HMBOX1, Homeobox-containing protein 1, Homo sapiens

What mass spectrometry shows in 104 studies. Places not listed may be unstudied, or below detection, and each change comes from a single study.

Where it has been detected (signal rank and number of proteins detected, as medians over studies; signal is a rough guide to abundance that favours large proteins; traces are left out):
- MOLM-13 cells | no. 1500 of 3800 (1 study)
- blastocyst | no. 2000 of 5800 (1 study)
- Flp-In T-REx 293 cells | no. 2700 of 8300 (1 study)
- HL-60 cells | no. 2000 of 3800 (1 study)
- 2-cell embryo | no. 2800 of 6100 (1 study)
- MAST109 cells | no. 3400 of 8700 (1 study)
- SK-N-BE(2)-C cells | no. 2500 of 4700 (1 study)
- KCNR cells | no. 3700 of 8700 (1 study)
- brain | no. 3200 of 6300 (1 study)
- germinal vesicle oocytes | no. 3100 of 6000 (1 study)
- Mast97 cells | no. 3800 of 8700 (1 study)
- D283 Med cells | no. 4000 of 9600 (1 study)
- SK-N-BE(2) cells | no. 3400 of 6600 (2 studies, 3100 to 3700)
- MCF10A cells | no. 3500 of 6300 (1 study)
- medulloblastoma tumor | no. 4000 of 8300 (1 study)
- MEG-01 cells | no. 3800 of 7400 (1 study)
- medulloblastoma | no. 3900 of 7700 (2 studies, 3800 to 4000)
- K562 cells | no. 3800 of 7100 (9 studies, middle half 3000 to 4300)
- skin tumor | no. 3600 of 6500 (1 study)
- SH-SY5Y cells | no. 4100 of 7500 (9 studies, middle half 3400 to 4700)
- lentoid bodies | no. 4500 of 8700 (1 study)
- cultured cancer cells | no. 4400 of 8300 (1 study)
- MEL202 R625G-DEG cells | no. 4300 of 7900 (1 study)
- Jurkat cells | no. 4200 of 7500 (3 studies, 4000 to 5700)
- AML cells | no. 3800 of 6000 (1 study)
- SK-N-BE(2) cells (Homo sapiens with Human alphaherpesvirus 3) | no. 3700 of 5600 (1 study)
- cerebral organoids | no. 4000 of 6500 (2 studies, 3600 to 4500)
- MCF-7 cells | no. 4300 of 7400 (1 study)
- HAP1 cells | no. 4700 of 8600 (3 studies, 4600 to 5700)
- T-ALL cells | no. 4400 of 7500 (1 study)
- mobilized peripheral blood CD34+ cells | no. 4700 of 8300 (1 study)
- SW620 cells | no. 4200 of 6500 (1 study)
- CD4+ T cells | no. 4700 of 7700 (1 study)
- HEK293 cells | no. 5000 of 8700 (5 studies, 3900 to 5700)
- iPSC-derived cardiomyocytes | no. 5000 of 8500 (2 studies, 4000 to 6100)
- BE(2)-C cells | no. 4800 of 7400 (1 study)
- SEM cells | no. 5000 of 8100 (1 study)
- KBM-7 cells | no. 4800 of 7500 (1 study)
- iPSC-derived midbrain progenitor cells | no. 4600 of 6700 (1 study)
- CD34+ hematopoietic stem/progenitor cells | no. 4700 of 7000 (1 study)
- OPM-2 cells | no. 5100 of 8100 (1 study)
- MV4-11 cells | no. 4900 of 7400 (1 study)
- liver sinusoidal endothelial cells | no. 4800 of 6800 (1 study)
- COR-L24 cells | no. 5300 of 8500 (1 study)
- LP-1 cells | no. 5300 of 8100 (1 study)
- NALM-6 cells | no. 5400 of 8100 (1 study)
- prostate cancer cells | no. 5900 of 9600 (1 study)
- NB1 cells | no. 5500 of 8300 (2 studies, 4600 to 6500)
- leukemic stem/progenitor cells | no. 5400 of 7800 (1 study)
- LNCaP cells | no. 5800 of 8800 (1 study)
- iPSC-derived neural cells | no. 5700 of 8300 (1 study)
- endothelial colony forming cells | no. 5800 of 8300 (1 study)
- Huh7 cells | no. 6800 of 10000 (2 studies, 6300 to 7300)
- LS180 cells | no. 7300 of 11000 (1 study)

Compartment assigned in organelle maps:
- nucleus | NCI-H1568 cells, NCI-H1975 cells

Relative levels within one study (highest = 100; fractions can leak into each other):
- bone cancer cell lines 100, autonomic ganglia cancer cell lines 59, endometrium cancer cell lines 52, prostate cancer cell lines 50, down to thyroid cancer cells 14
- HCC1187 cells 100, BT-549 cells 68, HCC1569 cells 50, MCF7 cells 44, down to HCC1937 cells 25
- ALL-SIL cells 100, P12-ICHIKAWA cells 89, RCH-ACV cells 83, ALL-PO cells 76, down to CCRF-SB cells 31
- fractions of neural stem cells: nucleus 100, whole 23, cytosol 10

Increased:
- 22Rv1 prostate cancer cells vs benign RWPE-1 cells, both in MEM — human 22Rv1 prostate cancer cells vs human RWPE-1 benign prostate epithelial cells — 2× (n=3)
- embryoid body differentiation vs undifferentiated stem cells — embryoid bodies differentiated from human H9 embryonic stem cells vs human H9 embryonic stem cells — 1.3× (n=3)
- chronic heat stress 39 °C for 4 days vs 37 °C, wild type — human HEK293T cells — 2.3× (n=3)
- chronic heat stress 39 °C for 4 days vs 37 °C, Hsp90α knockout — human HEK293T cells — 2× (n=3)
- chronic heat stress 39 °C for 4 days vs 37 °C, Hsp90β knockout — human HEK293T cells — 1.7× (n=3)
- elesclomol with CuCl2 vs vehicle (DMSO) — human HT-1080 fibrosarcoma cells — 1.4× (n=3)
- day 2 vs day 0 of neuronal differentiation — H9 human embryonic stem cells differentiating into induced neurons by NGN2 induction — 1.4× (n=2)
- day 4 vs day 0 of neuronal differentiation — H9 human embryonic stem cells differentiating into induced neurons by NGN2 induction — 1.5× (n=2)
- day 6 vs day 0 of neuronal differentiation — H9 human embryonic stem cells differentiating into induced neurons by NGN2 induction — 1.7× (n=2)
- day 8 vs day 0 of neuronal differentiation — H9 human embryonic stem cells differentiating into induced neurons by NGN2 induction — 2× (n=2); this study has 2 more such comparisons
- day 3 of neuronal differentiation vs undifferentiated iPSCs — human KOLF2.1J iPSCs differentiated into neurons in culture — 1.8× (n=5)
- day 7 of neuronal differentiation vs undifferentiated iPSCs — human KOLF2.1J iPSCs differentiated into neurons in culture — 2.1× (n=5)
- day 5 vs day 3 of doxycycline-induced NGN3 differentiation — human NGN3-inducible iPSC-derived neurons (NGN3m line) differentiated in culture — quantified only in Day 5 (n=3)
- day 11 of differentiation vs day 0 iPSCs — human Ff-I01 iPSCs differentiated into hepatocyte-like cells in 2D culture — 1.4× (n=3)
- doxycycline-induced CDS2 knockout vs DMSO vehicle — human OMM2.5 uveal melanoma cells expressing Cas9 with a doxycycline-inducible CDS2 sgRNA — 1.4× (n=3)
- 10 µM TBBPS vs DMSO (4 days) — in vitro differentiated human SGBS adipocytes — 1.5× (n=4)

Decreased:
- EBV infection (4 days) vs uninfected — primary B cells isolated from human peripheral blood and cultured — 1.5× (n=3)
- EBV infection (7 days) vs uninfected — primary B cells isolated from human peripheral blood and cultured — 1.5× (n=3)
- triple-negative breast tumor vs matched adjacent non-tumor tissue — surgically resected breast tissue from patients with triple-negative breast cancer — 2.5× (n=9)
- YRDC knockdown vs control knockdown, both in high threonine medium — human GSC456 glioblastoma stem cells — 1.4× (n=4)
- abasic-modified miR-34a vs negative control siRNA — human HEK293T cells — 1.4× (n=5)
- 14 days on 3D PDMS scaffolds vs day 0 — CD34-positive hematopoietic stem cells from mobilized peripheral blood of healthy donors, expanded in vitro — 1.7× (n=4)
- acetaminophen vs DMSO vehicle — human HepG2 hepatoma cells — 1.5× (n=3)
- diclofenac vs DMSO vehicle — human HepG2 hepatoma cells — 1.5× (n=3)
- narciclasine (24 h) vs DMSO — human HMC3 microglial cells — 1.7× (n=3)
- Torin2 (24 h) vs DMSO — human HMC3 microglial cells — 1.9× (n=3)
- NCGC-6782 (1 µM, 24 h) vs DMSO — human HT-1080 cells — 3.1× (n=4)
- day 21 of differentiation vs day 0 iPSCs — human Ff-I01 iPSCs differentiated into hepatocyte-like cells in 2D culture — 2.4× (n=3)
- heat shock (0 h recovery) vs mock shock — NP-40-soluble proteins of human K562 cells — 1.5× (n=3)
- heat shock (1 h recovery) vs mock shock — NP-40-soluble proteins of human K562 cells — 1.4× (n=3)
- E14 (1 µM, 18 h) vs DMSO — human MM.1S multiple myeloma cells — 1.9× (n=4)
- 10 µM TBBPA vs DMSO (8 days) — in vitro differentiated human SGBS adipocytes — 1.7× (n=4)
- 10 µM TCBPA vs DMSO (8 days) — in vitro differentiated human SGBS adipocytes — 1.5× (n=4)
- differentiated vs undifferentiated, wild type — human SH-SY5Y neuroblastoma cells — 2.6× (n=3)
- etoposide-resistant WERI-ETOR vs parental WERI-RB1 — human WERI-RB1 retinoblastoma cells — 1.6× (n=5)

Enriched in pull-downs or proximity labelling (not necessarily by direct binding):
- TCL1A antibody pull-down vs IgG isotype control — immunoprecipitates from human chronic lymphocytic leukemia cells vs immunoprecipitates from human B-cell lysates — quantified only in CLL TCL1A IP (n=3)
- anti-AAK1 IP from wild-type vs AAK1 knockout cells — anti-AAK1 immunoprecipitates from human hTERT RPE1 cells — quantified only in wild-type IP (n=4)
- double-stranded ISD vs single-stranded ISD DNA — nucleic acid affinity pull-downs from lysates of human THP-1 cells — quantified only in dsISD DNA (n=3)
- SMANTIS pulldown in NTC cells vs SMANTIS knockout cells — SMANTIS antisense-oligonucleotide pull-downs from UV-crosslinked human THP-1 monocytic cells — 2.5× (n=4)
- anti-SUMO2/3 IP vs control IgG IP, in wild-type cells — immunoprecipitates from human U2OS cells — quantified only in WT SUMO2/3 IP (n=3)
- TRF2 ChIP vs IgG ChIP — anti-telomere-factor ChIP pull-downs of crosslinked chromatin from human U2OS cells — quantified only in TRF2 ChIP (n=4)
- TRF2 ChIP vs IgG ChIP — anti-TRF2 ChIP from crosslinked human U2OS cells vs anti-IgG ChIP from crosslinked human U2OS cells — quantified only in TRF2 ChIP (n=4)

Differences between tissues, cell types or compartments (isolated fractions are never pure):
- nuclear fraction vs cytoplasmic fraction — Homo sapiens HEK293F cells — quantified only in nucleus input (n=4)
- nucleus vs whole cell input — human neural stem cells — 4.1× higher (n=4)
- nucleus vs cytosol — human neural stem cells — 9.6× higher (n=4)

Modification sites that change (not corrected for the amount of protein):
- K217 acetylation (Q6NT76): HDAC3 knockout with catalytically inactive HDAC3 vs wild type — human HAP1 cells — 2× lower (n=3)
- S148 phosphorylation (Q6NT76): 30 min anti-IgM stimulation vs unstimulated, both with DMSO solvent — human BL-2 Burkitt lymphoma cells — 1.4× lower (n=2)
- S152 phosphorylation (Q6NT76): brigatinib (2.5 µM, 1 h) vs untreated — human OVCAR-8 ovarian cancer cells — 2.4× lower (n=3)
- S152 phosphorylation (Q6NT76): brigatinib (2.5 µM, 24 h) vs untreated — human OVCAR-8 ovarian cancer cells — 3.8× lower (n=3)
- S170 phosphorylation (Q6NT76): activation for 6 h vs unstimulated — human Jurkat T cells — 3.3× lower (n=3)
- S170 phosphorylation (Q6NT76): brigatinib (2.5 µM, 24 h) vs untreated — human OVCAR-8 ovarian cancer cells — 1.5× lower (n=3)
- S170 phosphorylation (Q6NT76): ZNF217 knockout vs wild type — human RC-K8 lymphoma cell clones — 2.5× lower (n=4)
- S170 phosphorylation (Q6NT76): 4 days vs 0 min of differentiation — human pluripotent stem cells differentiating into cerebral organoids — 2.3× higher (n=4)
- S170 phosphorylation (Q6NT76): 8 days vs 0 min of differentiation — human pluripotent stem cells differentiating into cerebral organoids — 3.5× higher (n=4)